Title: Trypanosoma brucei Uncharacterized protein (Tb927.3.2050)

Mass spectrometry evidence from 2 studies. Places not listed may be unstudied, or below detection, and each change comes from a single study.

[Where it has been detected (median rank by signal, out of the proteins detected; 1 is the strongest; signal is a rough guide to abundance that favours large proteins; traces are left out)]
bloodstream form: rank 1600 of 3900 (1 study)

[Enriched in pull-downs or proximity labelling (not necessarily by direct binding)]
streptavidin pull-downs after APEX2 proximity labelling in Trypanosoma brucei bloodstream forms purified from infected mice; Alba4::APEX2 pull-down vs parental line without tag, late infection: 3.5x (n=3)
streptavidin pull-downs after APEX2 proximity labelling in Trypanosoma brucei bloodstream forms purified from infected mice; Alba4::APEX2 pull-down in TbDYRK knockout vs parental line without tag, late infection: 6.4x (n=3)